Title: B2RBL3 (Thymidine phosphorylase), Homo sapiens

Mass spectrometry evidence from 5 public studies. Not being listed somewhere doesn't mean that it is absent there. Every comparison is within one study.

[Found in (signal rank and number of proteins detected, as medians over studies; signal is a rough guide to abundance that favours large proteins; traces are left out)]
- gingival fibroblasts (Homo sapiens with Human alphaherpesvirus 1)  no. 1000 of 5200 (1 study)
- craniopharyngioma  no. 1100 of 5300 (1 study)
- coronary artery smooth muscle cells  no. 1500 of 3800 (1 study)
- liver microtissues  no. 880 of 1300 (1 study)

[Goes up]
- osteogenic medium vs normal medium, day 14, in primary human coronary artery smooth muscle cells: 5.4-fold (n=3)
- HSV-1 infection 36 h vs 0 h, in human gingival fibroblasts cultured in vitro: 2.6-fold (n=3)
- HSV-1 infection 48 h vs 0 h, in human gingival fibroblasts cultured in vitro: 2.6-fold (n=3)
- HSV-1 infection 72 h vs 0 h, in human gingival fibroblasts cultured in vitro: 3.5-fold (n=3)